Title: At1g01930, Uncharacterized protein At1g01930, Arabidopsis thaliana

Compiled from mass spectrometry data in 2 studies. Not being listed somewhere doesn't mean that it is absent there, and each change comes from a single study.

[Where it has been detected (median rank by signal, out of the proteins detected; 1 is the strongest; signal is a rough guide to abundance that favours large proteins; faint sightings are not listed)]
  shoot — no. 2100 of 3700 (1 study)
  root — no. 3100 of 4800 (1 study)

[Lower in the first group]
  nitrogen starvation vs control with nitrogen, in atg7 knockout — Arabidopsis thaliana plants — quantified only in atg7 control (n=4)
  nitrogen starvation vs control with nitrogen, in atg8 nine-gene mutant — Arabidopsis thaliana plants — quantified only in atg8 control (n=4)